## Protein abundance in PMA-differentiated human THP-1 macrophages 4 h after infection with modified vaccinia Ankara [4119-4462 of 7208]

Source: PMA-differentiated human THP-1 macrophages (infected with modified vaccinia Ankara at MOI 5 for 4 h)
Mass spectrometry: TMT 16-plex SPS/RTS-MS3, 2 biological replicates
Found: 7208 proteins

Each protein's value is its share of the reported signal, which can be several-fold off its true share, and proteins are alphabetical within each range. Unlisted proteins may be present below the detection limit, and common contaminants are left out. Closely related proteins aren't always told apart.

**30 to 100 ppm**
gene name	accession	name	organism
ABCC3	O15438	ATP-binding cassette sub-family C member 3	Homo sapiens
ABHD16A	O95870	Phosphatidylserine lipase ABHD16A	Homo sapiens
ABI1	Q8IZP0	Abl interactor 1	Homo sapiens
ABI2	Q9NYB9	Abl interactor 2	Homo sapiens
ACSF2	Q96CM8	Medium-chain acyl-CoA ligase ACSF2, mitochondrial	Homo sapiens
ADAMTS1	Q9UHI8	A disintegrin and metalloproteinase with thrombospondin motifs 1	Homo sapiens
AGAP2	Q99490	Arf-GAP with GTPase, ANK repeat and PH domain-containing protein 2	Homo sapiens
AGPAT3	Q9NRZ7	1-acyl-sn-glycerol-3-phosphate acyltransferase gamma	Homo sapiens
AGPAT5	Q9NUQ2	1-acyl-sn-glycerol-3-phosphate acyltransferase epsilon	Homo sapiens
ALDH3A2	P51648	Aldehyde dehydrogenase family 3 member A2	Homo sapiens
ANAPC4	Q9UJX5	Anaphase-promoting complex subunit 4	Homo sapiens
ANGEL2	Q5VTE6	Protein angel homolog 2	Homo sapiens
ANKRD13D	Q6ZTN6	Ankyrin repeat domain-containing protein 13D	Homo sapiens
AP5Z1	O43299	AP-5 complex subunit zeta-1	Homo sapiens
APC	P25054	Adenomatous polyposis coli protein	Homo sapiens
APLP2	Q06481	Amyloid beta precursor like protein 2	Homo sapiens
APOE	P02649	Apolipoprotein E	Homo sapiens
ARL14EP	Q8N8R7	ARL14 effector protein	Homo sapiens
ATAD2B	Q9ULI0	ATPase family AAA domain-containing protein 2B	Homo sapiens
ATF7IP	Q6VMQ6	Activating transcription factor 7-interacting protein 1	Homo sapiens
ATP2C1	P98194	Calcium-transporting ATPase type 2C member 1	Homo sapiens
B3GAT3	O94766	Galactosylgalactosylxylosylprotein 3-beta-glucuronosyltransferase 3	Homo sapiens
BAP1	Q92560	Ubiquitin carboxyl-terminal hydrolase BAP1	Homo sapiens
BRD3	Q15059	Bromodomain-containing protein 3	Homo sapiens
BRD7	Q9NPI1	Bromodomain-containing protein 7	Homo sapiens
BRPF1	P55201	Peregrin	Homo sapiens
C1D	Q13901	Nuclear nucleic acid-binding protein C1D	Homo sapiens
CABIN1	Q9Y6J0	Calcineurin-binding protein cabin-1	Homo sapiens
CAPN7	Q9Y6W3	Calpain-7	Homo sapiens
CBR4	Q8N4T8	3-oxoacyl-[acyl-carrier-protein] reductase	Homo sapiens
CCDC43	Q96MW1	Coiled-coil domain-containing protein 43	Homo sapiens
CCDC9	Q9Y3X0	Coiled-coil domain-containing protein 9	Homo sapiens
CCM2	Q9BSQ5	Cerebral cavernous malformations 2 protein	Homo sapiens
CCNK	O75909	Cyclin-K	Homo sapiens
CD163	Q86VB7	Scavenger receptor cysteine-rich type 1 protein M130	Homo sapiens
CD33	P20138	Myeloid cell surface antigen CD33	Homo sapiens
CD38	P28907	ADP-ribosyl cyclase/cyclic ADP-ribose hydrolase 1	Homo sapiens
CD81	P60033	CD81 antigen	Homo sapiens
CDC26	Q8NHZ8	Anaphase-promoting complex subunit CDC26	Homo sapiens
CDC34	P49427	Ubiquitin-conjugating enzyme E2 R1	Homo sapiens
CEP350	Q5VT06	Centrosome-associated protein 350	Homo sapiens
CETN2	P41208	Centrin-2	Homo sapiens
CFAP298	P57076	Cilia- and flagella-associated protein 298	Homo sapiens
CGAS	Q8N884	Cyclic GMP-AMP synthase	Homo sapiens
CHEK2	O96017	Serine/threonine-protein kinase Chk2	Homo sapiens
CHPF2	Q9P2E5	Chondroitin sulfate glucuronyltransferase	Homo sapiens
CHTF18	Q8WVB6	Chromosome transmission fidelity protein 18 homolog	Homo sapiens
CIB1	Q99828	Calcium and integrin-binding protein 1	Homo sapiens
CLK1	P49759	Dual specificity protein kinase CLK1	Homo sapiens
CLPP	Q16740	ATP-dependent Clp protease proteolytic subunit, mitochondrial	Homo sapiens
CMPK2	Q5EBM0	UMP-CMP kinase 2, mitochondrial	Homo sapiens
CNNM4	Q6P4Q7	Metal transporter CNNM4	Homo sapiens
CNST	Q6PJW8	Consortin	Homo sapiens
CNTRL	Q7Z7A1	Centriolin	Homo sapiens
COMMD8	Q9NX08	COMM domain-containing protein 8	Homo sapiens
COQ3	Q9NZJ6	Ubiquinone biosynthesis O-methyltransferase, mitochondrial	Homo sapiens
COQ5	Q5HYK3	2-methoxy-6-polyprenyl-1,4-benzoquinol methylase, mitochondrial	Homo sapiens
CRABP1	P29762	Cellular retinoic acid-binding protein 1	Homo sapiens
CRYBB1	P53674	Beta-crystallin B1	Homo sapiens
CRYL1	Q9Y2S2	Lambda-crystallin homolog	Homo sapiens
CSNK1G3	Q9Y6M4	Casein kinase I isoform gamma-3	Homo sapiens
CTDSPL2	Q05D32	CTD small phosphatase-like protein 2	Homo sapiens
CTH	P32929	Cystathionine gamma-lyase	Homo sapiens
CUTA	O60888	Protein CutA	Homo sapiens
DCTN5	Q9BTE1	Dynactin subunit 5	Homo sapiens
DCTPP1	Q9H773	dCTP pyrophosphatase 1	Homo sapiens
DDX49	Q9Y6V7	Probable ATP-dependent RNA helicase DDX49	Homo sapiens
DDX55	Q8NHQ9	ATP-dependent RNA helicase DDX55	Homo sapiens
DHCR7	Q9UBM7	7-dehydrocholesterol reductase	Homo sapiens
DIS3L	Q8TF46	DIS3-like exonuclease 1	Homo sapiens
DMAC2L	Q99766	ATP synthase subunit s, mitochondrial	Homo sapiens
DNAJB6	O75190	DnaJ homolog subfamily B member 6	Homo sapiens
DNPH1	O43598	5-hydroxymethyl-dUMP N-hydrolase	Homo sapiens
DOCK6	Q96HP0	Dedicator of cytokinesis protein 6	Homo sapiens
DPY19L1	Q2PZI1	Protein C-mannosyl-transferase DPY19L1	Homo sapiens
DSN1	Q9H410	Kinetochore-associated protein DSN1 homolog	Homo sapiens
EGFL7	Q9UHF1	Epidermal growth factor-like protein 7	Homo sapiens
EIF2B5	Q13144	Translation initiation factor eIF2B subunit epsilon	Homo sapiens
EMILIN2	Q9BXX0	EMILIN-2	Homo sapiens
ENO2	P09104	Gamma-enolase	Homo sapiens
ERAL1	O75616	GTPase Era, mitochondrial	Homo sapiens
ERCC1	P07992	DNA excision repair protein ERCC-1	Homo sapiens
EXOSC1	Q9Y3B2	Exosome complex component CSL4	Homo sapiens
EXOSC4	Q9NPD3	Exosome complex component RRP41	Homo sapiens
F13A1	P00488	Coagulation factor XIII A chain	Homo sapiens
FAM107B	Q9H098	Protein FAM107B	Homo sapiens
FAM114A1	Q8IWE2	Protein NOXP20	Homo sapiens
FAM118B	Q9BPY3	Protein FAM118B	Homo sapiens
FANCI	Q9NVI1	Fanconi anemia group I protein	Homo sapiens
FARP2	O94887	FERM, ARHGEF and pleckstrin domain-containing protein 2	Homo sapiens
FASTKD1	Q53R41	FAST kinase domain-containing protein 1, mitochondrial	Homo sapiens
FBXL20	Q96IG2	F-box/LRR-repeat protein 20	Homo sapiens
FCAR	P24071	Immunoglobulin alpha Fc receptor	Homo sapiens
FCGRT	P55899	IgG receptor FcRn large subunit p51	Homo sapiens
FHL1	Q13642	Four and a half LIM domains protein 1	Homo sapiens
FNBP1L	Q5T0N5	Formin-binding protein 1-like	Homo sapiens
GALM	Q96C23	Galactose mutarotase	Homo sapiens
GATB	O75879	Glutamyl-tRNA(Gln) amidotransferase subunit B, mitochondrial	Homo sapiens
GBA2	Q9HCG7	Non-lysosomal glucosylceramidase	Homo sapiens
GCA	P28676	Grancalcin	Homo sapiens
GET4	Q7L5D6	Golgi to ER traffic protein 4 homolog	Homo sapiens
GGCX	P38435	Vitamin K-dependent gamma-carboxylase	Homo sapiens
GHDC	Q8N2G8	GH3 domain-containing protein	Homo sapiens
GLUD2	P49448	Glutamate dehydrogenase 2, mitochondrial	Homo sapiens
GNA12	Q03113	Guanine nucleotide-binding protein subunit alpha-12	Homo sapiens
GNB2	P62879	Guanine nucleotide-binding protein G(I)/G(S)/G(T) subunit beta-2	Homo sapiens
GOLM2	Q6P4E1	Protein GOLM2	Homo sapiens
GOLPH3L	Q9H4A5	Golgi phosphoprotein 3-like	Homo sapiens
GON4L	Q3T8J9	GON-4-like protein	Homo sapiens
GPR108	Q9NPR9	Protein GPR108	Homo sapiens
GRN	P28799	Progranulin	Homo sapiens
GSPT2	Q8IYD1	Eukaryotic peptide chain release factor GTP-binding subunit ERF3B	Homo sapiens
GSTM2	P28161	Glutathione S-transferase Mu 2	Homo sapiens
GSTZ1	O43708	Maleylacetoacetate isomerase	Homo sapiens
GTF2E2	P29084	Transcription initiation factor IIE subunit beta	Homo sapiens
H1-10	Q92522	Histone H1.10	Homo sapiens
H1-6	P22492	Histone H1t	Homo sapiens
H2BC26	Q8N257	Histone H2B type 3-B	Homo sapiens
HDAC6	Q9UBN7	Protein deacetylase HDAC6	Homo sapiens
HDAC9	Q9UKV0	Histone deacetylase 9	Homo sapiens
HEATR5A	Q86XA9	HEAT repeat-containing protein 5A	Homo sapiens
HECA	Q9UBI9	Headcase protein homolog	Homo sapiens
HGH1	Q9BTY7	Protein HGH1 homolog	Homo sapiens
HIP1R	O75146	Huntingtin-interacting protein 1-related protein	Homo sapiens
HLCS	P50747	Biotin--protein ligase	Homo sapiens
HMGCLL1	Q8TB92	3-hydroxy-3-methylglutaryl-CoA lyase, cytoplasmic	Homo sapiens
HSDL1	Q3SXM5	Inactive hydroxysteroid dehydrogenase-like protein 1	Homo sapiens
HYCC1	Q9BYI3	Hyccin	Homo sapiens
HYI	Q5T013	Putative hydroxypyruvate isomerase	Homo sapiens
IAH1	Q2TAA2	Isoamyl acetate-hydrolyzing esterase 1 homolog	Homo sapiens
IFT25	Q9Y547	Intraflagellar transport protein 25 homolog	Homo sapiens
IMP4	Q96G21	U3 small nucleolar ribonucleoprotein protein IMP4	Homo sapiens
INTS10	Q9NVR2	Integrator complex subunit 10	Homo sapiens
JUNB	P17275	Transcription factor JunB	Homo sapiens
KATNA1	O75449	Katanin p60 ATPase-containing subunit A1	Homo sapiens
KBTBD11	O94819	Kelch repeat and BTB domain-containing protein 11	Homo sapiens
KBTBD8	Q8NFY9	Kelch repeat and BTB domain-containing protein 8	Homo sapiens
KCNN4	O15554	Intermediate conductance calcium-activated potassium channel protein 4	Homo sapiens
KCTD9	Q7L273	BTB/POZ domain-containing protein KCTD9	Homo sapiens
KDM3A	Q9Y4C1	Lysine-specific demethylase 3A	Homo sapiens
KIF15	Q9NS87	Kinesin-like protein KIF15	Homo sapiens
KIN	O60870	DNA/RNA-binding protein KIN17	Homo sapiens
LCLAT1	Q6UWP7	Lysocardiolipin acyltransferase 1	Homo sapiens
LPCAT3	Q6P1A2	Lysophospholipid acyltransferase 5	Homo sapiens
LSM6	P62312	U6 snRNA-associated Sm-like protein LSm6	Homo sapiens
MAFG	O15525	Transcription factor MafG	Homo sapiens
MAGT1	Q9H0U3	Dolichyl-diphosphooligosaccharide--protein glycosyltransferase subunit MAGT1	Homo sapiens
MAP3K1	Q13233	Mitogen-activated protein kinase kinase kinase 1	Homo sapiens
MAP3K3	Q99759	Mitogen-activated protein kinase kinase kinase 3	Homo sapiens
MAP7	Q14244	Ensconsin	Homo sapiens
MAST3	O60307	Microtubule-associated serine/threonine-protein kinase 3	Homo sapiens
MBD1	Q9UIS9	Methyl-CpG-binding domain protein 1	Homo sapiens
MCEE	Q96PE7	Methylmalonyl-CoA epimerase, mitochondrial	Homo sapiens
MED23	Q9ULK4	Mediator of RNA polymerase II transcription subunit 23	Homo sapiens
MED6	O75586	Mediator of RNA polymerase II transcription subunit 6	Homo sapiens
MFN1	Q8IWA4	Mitofusin-1	Homo sapiens
Mgu	P10746	Uroporphyrinogen-III synthase	Homo sapiens
MICOS13	Q5XKP0	MICOS complex subunit MIC13	Homo sapiens
MMP2	P08253	72 kDa type IV collagenase	Homo sapiens
MRM3	Q9HC36	rRNA methyltransferase 3, mitochondrial	Homo sapiens
MRPS18A	Q9NVS2	Large ribosomal subunit protein mL66	Homo sapiens
MTCH1	Q9NZJ7	Mitochondrial carrier homolog 1	Homo sapiens
MTCL2	O94964	Microtubule cross-linking factor 2	Homo sapiens
MTF1	Q14872	Metal regulatory transcription factor 1	Homo sapiens
MTFMT	Q96DP5	Methionyl-tRNA formyltransferase, mitochondrial	Homo sapiens
MTIF3	Q9H2K0	Translation initiation factor IF-3, mitochondrial	Homo sapiens
MTMR1	Q13613	Phosphatidylinositol-3-phosphate phosphatase MTMR1	Homo sapiens
MTMR2	Q13614	Phosphatidylinositol-3,5-bisphosphate 3-phosphatase MTMR2	Homo sapiens
MTMR3	Q13615	Phosphatidylinositol-3,5-bisphosphate 3-phosphatase MTMR3	Homo sapiens
MTPN	P58546	Myotrophin	Homo sapiens
MTX1	Q13505	Metaxin-1	Homo sapiens
MVA145	O57237	EEV glycoprotein	Vaccinia virus
MYO10	Q9HD67	Unconventional myosin-X	Homo sapiens
NAA16	Q6N069	N-alpha-acetyltransferase 16, NatA auxiliary subunit	Homo sapiens
NAGK	Q9UJ70	N-acetyl-D-glucosamine kinase	Homo sapiens
NAIP	Q13075	Baculoviral IAP repeat-containing protein 1	Homo sapiens
NAXD	Q8IW45	ATP-dependent (S)-NAD(P)H-hydrate dehydratase	Homo sapiens
NCBP2	P52298	Nuclear cap-binding protein subunit 2	Homo sapiens
NDE1	Q9NXR1	Nuclear distribution protein nudE homolog 1	Homo sapiens
NDUFA13	Q9P0J0	NADH dehydrogenase [ubiquinone] 1 alpha subcomplex subunit 13	Homo sapiens
NEFM	P07197	Neurofilament medium polypeptide	Homo sapiens
NEK4	P51957	Serine/threonine-protein kinase Nek4	Homo sapiens
NEPRO	Q6NW34	Nucleolus and neural progenitor protein	Homo sapiens
NFATC3	Q12968	Nuclear factor of activated T-cells, cytoplasmic 3	Homo sapiens
NGDN	Q8NEJ9	Neuroguidin	Homo sapiens
NHERF1	O14745	Na(+)/H(+) exchange regulatory cofactor NHE-RF1	Homo sapiens
NIN	Q8N4C6	Ninein	Homo sapiens
NOL12	Q9UGY1	Nucleolar protein 12	Homo sapiens
NOM1	Q5C9Z4	Nucleolar MIF4G domain-containing protein 1	Homo sapiens
NOS1AP	O75052	Carboxyl-terminal PDZ ligand of neuronal nitric oxide synthase protein	Homo sapiens
NQO2	P16083	Ribosyldihydronicotinamide dehydrogenase [quinone]	Homo sapiens
NSD2	O96028	Histone-lysine N-methyltransferase NSD2	Homo sapiens
NSUN4	Q96CB9	5-cytosine rRNA methyltransferase NSUN4	Homo sapiens
NUBP1	P53384	Cytosolic Fe-S cluster assembly factor NUBP1	Homo sapiens
NUDT7	P0C024	Peroxisomal coenzyme A diphosphatase NUDT7	Homo sapiens
NUMBL	Q9Y6R0	Numb-like protein	Homo sapiens
OMA1	Q96E52	Metalloendopeptidase OMA1, mitochondrial	Homo sapiens
OPG118	O93120	Early transcription factor 70 kDa subunit	Vaccinia virus
OPG119	Q76ZS0	DNA-directed RNA polymerase 18 kDa subunit	Vaccinia virus
OPG134	P68719	Intermediate transcription factor 3 small subunit	Vaccinia virus
OPG190	O57254	Protein OPG190	Vaccinia virus
ORC1	Q13415	Origin recognition complex subunit 1	Homo sapiens
ORC2	Q13416	Origin recognition complex subunit 2	Homo sapiens
OSBPL3	Q9H4L5	Oxysterol-binding protein-related protein 3	Homo sapiens
P3H2	Q8IVL5	Prolyl 3-hydroxylase 2	Homo sapiens
PALLD	Q8WX93	Palladin	Homo sapiens
PAXIP1	Q6ZW49	PAX-interacting protein 1	Homo sapiens
PCGF5	Q86SE9	Polycomb group RING finger protein 5	Homo sapiens
PDCD10	Q9BUL8	Programmed cell death protein 10	Homo sapiens
PDK1	Q15118	[Pyruvate dehydrogenase (acetyl-transferring)] kinase isozyme 1, mitochondrial	Homo sapiens
PDK3	Q15120	[Pyruvate dehydrogenase (acetyl-transferring)] kinase isozyme 3, mitochondrial	Homo sapiens
PDLIM2	Q96JY6	PDZ and LIM domain protein 2	Homo sapiens
PDSS2	Q86YH6	All trans-polyprenyl-diphosphate synthase PDSS2	Homo sapiens
PELP1	Q8IZL8	Proline-, glutamic acid- and leucine-rich protein 1	Homo sapiens
PFKM	P08237	ATP-dependent 6-phosphofructokinase, muscle type	Homo sapiens
PHF1	O43189	PHD finger protein 1	Homo sapiens
PHF21A	Q96BD5	PHD finger protein 21A	Homo sapiens
PI4K2B	Q8TCG2	Phosphatidylinositol 4-kinase type 2-beta	Homo sapiens
PICK1	Q9NRD5	PRKCA-binding protein	Homo sapiens
PIGN	O95427	GPI ethanolamine phosphate transferase 1	Homo sapiens
PIK3AP1	Q6ZUJ8	Phosphoinositide 3-kinase adapter protein 1	Homo sapiens
PIN1	Q13526	Peptidyl-prolyl cis-trans isomerase NIMA-interacting 1	Homo sapiens
PIP4K2C	Q8TBX8	Phosphatidylinositol 5-phosphate 4-kinase type-2 gamma	Homo sapiens
PLA2G15	Q8NCC3	Lysosomal phospholipase A and acyltransferase	Homo sapiens
PLCH1	Q4KWH8	1-phosphatidylinositol 4,5-bisphosphate phosphodiesterase eta-1	Homo sapiens
PMS1	P54277	PMS1 protein homolog 1	Homo sapiens
POFUT2	Q9Y2G5	GDP-fucose protein O-fucosyltransferase 2	Homo sapiens
POLD2	P49005	DNA polymerase delta subunit 2	Homo sapiens
POLR2C	P19387	DNA-directed RNA polymerase II subunit RPB3	Homo sapiens
POLR2E	P19388	DNA-directed RNA polymerases I, II, and III subunit RPABC1	Homo sapiens
POLR3C	Q9BUI4	DNA-directed RNA polymerase III subunit RPC3	Homo sapiens
POMP	Q9Y244	Proteasome maturation protein	Homo sapiens
PPIG	Q13427	Peptidyl-prolyl cis-trans isomerase G	Homo sapiens
PPP1CB	P62140	Serine/threonine-protein phosphatase PP1-beta catalytic subunit	Homo sapiens
PPP2R1B	P30154	Serine/threonine-protein phosphatase 2A 65 kDa regulatory subunit A beta isoform	Homo sapiens
PPP2R5A	Q15172	Serine/threonine-protein phosphatase 2A 56 kDa regulatory subunit alpha isoform	Homo sapiens
PPP3CB	P16298	Serine/threonine-protein phosphatase 2B catalytic subunit beta isoform	Homo sapiens
PRKAG1	P54619	5'-AMP-activated protein kinase subunit gamma-1	Homo sapiens
PRKCB	P05771	Protein kinase C beta type	Homo sapiens
PRMT6	Q96LA8	Protein arginine N-methyltransferase 6	Homo sapiens
PSMB9	P28065	Proteasome subunit beta type-9	Homo sapiens
PSMD9	O00233	26S proteasome non-ATPase regulatory subunit 9	Homo sapiens
PTPRG	P23470	Receptor-type tyrosine-protein phosphatase gamma	Homo sapiens
PWP1	Q13610	Periodic tryptophan protein 1 homolog	Homo sapiens
PYCR1	P32322	Pyrroline-5-carboxylate reductase 1, mitochondrial	Homo sapiens
RAB11FIP5	Q9BXF6	Rab11 family-interacting protein 5	Homo sapiens
RAB6A	P20340	Ras-related protein Rab-6A	Homo sapiens
RAB6B	Q9NRW1	Ras-related protein Rab-6B	Homo sapiens
RABGEF1	Q9UJ41	Rab5 GDP/GTP exchange factor	Homo sapiens
RBM6	P78332	RNA-binding protein 6	Homo sapiens
RBMX2	Q9Y388	RNA-binding motif protein, X-linked 2	Homo sapiens
RBPJ	Q06330	Recombining binding protein suppressor of hairless	Homo sapiens
RESF1	Q9HCM1	Retroelement silencing factor 1	Homo sapiens
RGS14	O43566	Regulator of G-protein signaling 14	Homo sapiens
RHBDF1	Q96CC6	Inactive rhomboid protein 1	Homo sapiens
RIMOC1	A6NDU8	RAB7A-interacting MON1-CCZ1 complex subunit 1	Homo sapiens
RIOX1	Q9H6W3	Ribosomal oxygenase 1	Homo sapiens
RPIA	P49247	Ribose-5-phosphate isomerase	Homo sapiens
RPUSD2	Q8IZ73	Pseudouridylate synthase RPUSD2	Homo sapiens
RPUSD3	Q6P087	Mitochondrial mRNA pseudouridine synthase RPUSD3	Homo sapiens
RRP7A	Q9Y3A4	Ribosomal RNA-processing protein 7 homolog A	Homo sapiens
SAP30BP	Q9UHR5	SAP30-binding protein	Homo sapiens
SAR1B	Q9Y6B6	Small COPII coat GTPase SAR1B	Homo sapiens
SATB2	Q9UPW6	DNA-binding protein SATB2	Homo sapiens
SCAMP1	O15126	Secretory carrier-associated membrane protein 1	Homo sapiens
SDF2	Q99470	Stromal cell-derived factor 2	Homo sapiens
SEC14L2	O76054	SEC14-like protein 2	Homo sapiens
SEC61B	P60468	Protein transport protein Sec61 subunit beta	Homo sapiens
SEPHS2	Q99611	Selenide, water dikinase 2	Homo sapiens
SFXN4	Q6P4A7	Sideroflexin-4	Homo sapiens
SH2B2	O14492	SH2B adapter protein 2	Homo sapiens
SHC1	P29353	SHC-transforming protein 1	Homo sapiens
SHFL	Q9NUL5	Shiftless antiviral inhibitor of ribosomal frameshifting protein	Homo sapiens
SIN3B	O75182	Paired amphipathic helix protein Sin3b	Homo sapiens
SKAP2	O75563	Src kinase-associated phosphoprotein 2	Homo sapiens
SLU7	O95391	Pre-mRNA-splicing factor SLU7	Homo sapiens
SMAD4	Q13485	Mothers against decapentaplegic homolog 4	Homo sapiens
SMC6	Q96SB8	Structural maintenance of chromosomes protein 6	Homo sapiens
SNRK	Q9NRH2	SNF-related serine/threonine-protein kinase	Homo sapiens
SNX11	Q9Y5W9	Sorting nexin-11	Homo sapiens
SNX3	O60493	Sorting nexin-3	Homo sapiens
SOAT1	P35610	Sterol O-acyltransferase 1	Homo sapiens
SRBD1	Q8N5C6	S1 RNA-binding domain-containing protein 1	Homo sapiens
SSR1	P43307	Translocon-associated protein subunit alpha	Homo sapiens
STAU2	Q9NUL3	Double-stranded RNA-binding protein Staufen homolog 2	Homo sapiens
STIM2	Q9P246	Stromal interaction molecule 2	Homo sapiens
STT3B	Q8TCJ2	Dolichyl-diphosphooligosaccharide--protein glycosyltransferase subunit STT3B	Homo sapiens
SUCLG1	P53597	Succinate--CoA ligase [ADP/GDP-forming] subunit alpha, mitochondrial	Homo sapiens
TAB2	Q9NYJ8	TGF-beta-activated kinase 1 and MAP3K7-binding protein 2	Homo sapiens
TAF6L	Q9Y6J9	TAF6-like RNA polymerase II p300/CBP-associated factor-associated factor 65 kDa subunit 6L	Homo sapiens
TAOK2	Q9UL54	Serine/threonine-protein kinase TAO2	Homo sapiens
TBC1D24	Q9ULP9	TBC1 domain family member 24	Homo sapiens
TBCC	Q15814	Tubulin-specific chaperone C	Homo sapiens
TECPR2	O15040	Tectonin beta-propeller repeat-containing protein 2	Homo sapiens
TELO2	Q9Y4R8	Telomere length regulation protein TEL2 homolog	Homo sapiens
TENT4A	Q5XG87	Terminal nucleotidyltransferase 4A	Homo sapiens
TEX10	Q9NXF1	Testis-expressed protein 10	Homo sapiens
TFPI2	P48307	Tissue factor pathway inhibitor 2	Homo sapiens
THAP12	O43422	52 kDa repressor of the inhibitor of the protein kinase	Homo sapiens
TMA16	Q96EY4	Translation machinery-associated protein 16	Homo sapiens
TMEM30A	Q9NV96	Cell cycle control protein 50A	Homo sapiens
TMEM63A	O94886	Mechanosensitive cation channel TMEM63A	Homo sapiens
TMEM68	Q96MH6	DGAT1/2-independent enzyme synthesizing storage lipids	Homo sapiens
TMEM87A	Q8NBN3	Transmembrane protein 87A	Homo sapiens
TMOD1	P28289	Tropomodulin-1	Homo sapiens
TMTC3	Q6ZXV5	Protein O-mannosyl-transferase TMTC3	Homo sapiens
TNFAIP3	P21580	Tumor necrosis factor alpha-induced protein 3	Homo sapiens
TOMM22	Q9NS69	Mitochondrial import receptor subunit TOM22 homolog	Homo sapiens
TOMM5	Q8N4H5	Mitochondrial import receptor subunit TOM5 homolog	Homo sapiens
TPCN1	Q9ULQ1	Two pore channel protein 1	Homo sapiens
TRAF3IP3	Q9Y228	TRAF3-interacting JNK-activating modulator	Homo sapiens
TRAF6	Q9Y4K3	TNF receptor-associated factor 6	Homo sapiens
TRANK1	O15050	TPR and ankyrin repeat-containing protein 1	Homo sapiens
TRAPPC13	A5PLN9	Trafficking protein particle complex subunit 13	Homo sapiens
TRAPPC6B	Q86SZ2	Trafficking protein particle complex subunit 6B	Homo sapiens
TRIM36	Q9NQ86	E3 ubiquitin-protein ligase TRIM36	Homo sapiens
TRIM56	Q9BRZ2	E3 ubiquitin-protein ligase TRIM56	Homo sapiens
TRIP10	Q15642	Cdc42-interacting protein 4	Homo sapiens
TRIP6	Q15654	Thyroid receptor-interacting protein 6	Homo sapiens
TRNAU1AP	Q9NX07	tRNA selenocysteine 1-associated protein 1	Homo sapiens
TSR3	Q9UJK0	18S rRNA aminocarboxypropyltransferase	Homo sapiens
TTC19	Q6DKK2	Tetratricopeptide repeat protein 19, mitochondrial	Homo sapiens
TTC7B	Q86TV6	Tetratricopeptide repeat protein 7B	Homo sapiens
TXLNG	Q9NUQ3	Gamma-taxilin	Homo sapiens
UBE2J1	Q9Y385	Ubiquitin-conjugating enzyme E2 J1	Homo sapiens
UGGT2	Q9NYU1	UDP-glucose:glycoprotein glucosyltransferase 2	Homo sapiens
UHRF1	Q96T88	E3 ubiquitin-protein ligase UHRF1	Homo sapiens
UPRT	Q96BW1	Uracil phosphoribosyltransferase homolog	Homo sapiens
UQCC2	Q9BRT2	Ubiquinol-cytochrome c reductase complex assembly factor 2	Homo sapiens
URI1	O94763	Unconventional prefoldin RPB5 interactor 1	Homo sapiens
VAMP7	P51809	Vesicle-associated membrane protein 7	Homo sapiens
VPS25	Q9BRG1	Vacuolar protein-sorting-associated protein 25	Homo sapiens
VPS28	Q9UK41	Vacuolar protein sorting-associated protein 28 homolog	Homo sapiens
VWA5A	O00534	von Willebrand factor A domain-containing protein 5A	Homo sapiens
WDR13	Q9H1Z4	WD repeat-containing protein 13	Homo sapiens
WDR48	Q8TAF3	WD repeat-containing protein 48	Homo sapiens
WDR6	Q9NNW5	tRNA (34-2'-O)-methyltransferase regulator WDR6	Homo sapiens
WDR74	Q6RFH5	WD repeat-containing protein 74	Homo sapiens
WDSUB1	Q8N9V3	WD repeat, SAM and U-box domain-containing protein 1	Homo sapiens
WIPF1	O43516	WAS/WASL-interacting protein family member 1	Homo sapiens
YIPF3	Q9GZM5	Protein YIPF3	Homo sapiens
ZNF106	Q9H2Y7	Zinc finger protein 106	Homo sapiens
ZNF330	Q9Y3S2	Zinc finger protein 330	Homo sapiens
ZNHIT2	Q9UHR6	Zinc finger HIT domain-containing protein 2	Homo sapiens